Bos taurus RPL18A (Large ribosomal subunit protein eL20)

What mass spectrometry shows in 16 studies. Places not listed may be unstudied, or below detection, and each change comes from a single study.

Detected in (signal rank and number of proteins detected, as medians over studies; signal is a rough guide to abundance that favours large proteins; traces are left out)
• granulosa cells | rank 190 of 4100 (1 study)
• myoblasts | rank 210 of 4800 (1 study)
• submandibular gland | rank 290 of 3100 (1 study)
• MDBK cells | rank 320 of 3100 (1 study)
• MDBK cells (Bos taurus with Caprine alphaherpesvirus 1) | rank 330 of 3100 (1 study)
• endometrial epithelial cells | rank 270 of 1700 (1 study)
• anterior pituitary | rank 500 of 3800 (1 study)
• blastocyst | rank 710 of 2200 (2 studies, 480 to 940)
• rumen epithelium | rank 860 of 3000 (1 study)
• kidney | rank 1700 of 5200 (1 study)
• testis | rank 2000 of 4400 (1 study)

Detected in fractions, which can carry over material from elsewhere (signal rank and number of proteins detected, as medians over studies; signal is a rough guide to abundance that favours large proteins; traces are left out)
• uterine fluid, extracellular vesicles | rank 120 of 1600 (2 studies, 100 to 140)
• heart, mitochondria | rank 640 of 3500 (1 study)

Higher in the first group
• corpus luteum of German Fleckvieh dairy cows | estrous cycle day 3-4 vs day 1-2 | 1.8x (n=8)

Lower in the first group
• corpus luteum of German Fleckvieh dairy cows | estrous cycle day 8-12 vs day 5-7 | 1.7x (n=8)
• primary bovine myoblast lines derived from skeletal muscle and expanded in culture | conventional differentiation medium vs undifferentiated myoblasts in myoblast medium | 1.6x (n=2)

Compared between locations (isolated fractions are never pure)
• insoluble fraction of lens cortex fiber cells from bovine lenses | outer cortex region 1 vs outer cortex region 2 | 4x higher (n=4)